# ZMO1184, Electron transfer flavoprotein-ubiquinone oxidoreductase in Zymomonas mobilis

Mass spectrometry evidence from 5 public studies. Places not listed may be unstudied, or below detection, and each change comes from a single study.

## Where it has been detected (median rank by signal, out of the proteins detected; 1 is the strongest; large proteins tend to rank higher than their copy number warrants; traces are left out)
* cultured cells  rank 320 of 1500 (5 studies, 210 to 400)

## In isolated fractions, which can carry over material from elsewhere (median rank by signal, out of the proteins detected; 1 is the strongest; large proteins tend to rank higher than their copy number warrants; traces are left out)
* cultured cells, culture medium  rank 150 of 1200 (1 study)

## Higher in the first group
* cell pellets of Zymomonas mobilis ZM4 expressing Caulobacter crescentus glycosyl hydrolase GH3 | cellobiose-adapted growth vs glucose growth | 1.5-fold (n=3)
* extracellular fraction (culture supernatant) of Zymomonas mobilis ZM4 expressing Caulobacter crescentus glycosyl hydrolase GH3 | cellobiose-adapted growth vs glucose growth | 1.6-fold (n=3)
* extracellular fraction (culture supernatant) of Zymomonas mobilis ZM4 expressing Caulobacter crescentus glycosyl hydrolase GH3 | sucrose-adapted growth vs glucose growth | 1.8-fold (n=3)
* Zymomonas mobilis ZM4 cells grown in minimal medium with glucose vs Zymomonas mobilis ZM4 cells grown in rich medium with glucose | minimal vs rich medium, anaerobic, stationary phase | 1.7-fold (n=3)
* Zymomonas mobilis ZM4 cultures grown anaerobically | 0.6 M ethanol vs untreated minimal medium | 1.5-fold (n=3)
* Zymomonas mobilis ZM4 cultures grown anaerobically | 0.8 M ethanol vs untreated minimal medium | 1.7-fold (n=3)

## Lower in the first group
* Zymomonas mobilis ZM4 cultures grown anaerobically | 100% hydrolysate vs minimal medium | 1.8-fold (n=3)